# Plasmodium falciparum DUF4149 domain-containing protein (PF3D7_1237700) [Q8I546]

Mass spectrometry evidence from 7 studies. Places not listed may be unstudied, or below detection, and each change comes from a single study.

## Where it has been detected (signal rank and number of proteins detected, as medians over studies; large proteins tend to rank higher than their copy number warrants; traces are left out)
  cultured cells [rank 41 of 3500 (3 studies, 31 to 170)]
  gametocytes [rank 46 of 4300 (1 study)]
  stage V gametocytes [rank 49 of 2300 (1 study)]
  cultured cells (Plasmodium falciparum with Homo sapiens) [rank 52 of 2500 (1 study)]
  asexual blood stage (Plasmodium falciparum with Homo sapiens) [rank 170 of 5900 (1 study)]

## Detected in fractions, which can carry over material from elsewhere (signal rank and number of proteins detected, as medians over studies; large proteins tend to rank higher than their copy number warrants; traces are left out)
  gametocytes, 35-45% sucrose fraction [rank 9 of 1700 (1 study)]
  gametocytes, 45-60% sucrose fraction [rank 24 of 1700 (1 study)]
  gametocytes, 25-35% sucrose fraction [rank 27 of 1600 (1 study)]